**nfyc Nuclear transcription factor Y subunit gamma in Danio rerio [A0A8M3B3Q2]**

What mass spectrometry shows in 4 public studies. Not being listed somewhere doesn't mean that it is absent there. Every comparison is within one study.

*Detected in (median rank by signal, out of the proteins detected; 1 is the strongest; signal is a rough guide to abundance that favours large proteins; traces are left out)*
* atrium  #1300 of 5300 (1 study)
* ventricle  #1500 of 5000 (1 study)
* endothelial cells  #1300 of 2000 (1 study)
* PAC2 cells  #2500 of 6400 (1 study)
* larval trunk  #3500 of 5700 (1 study)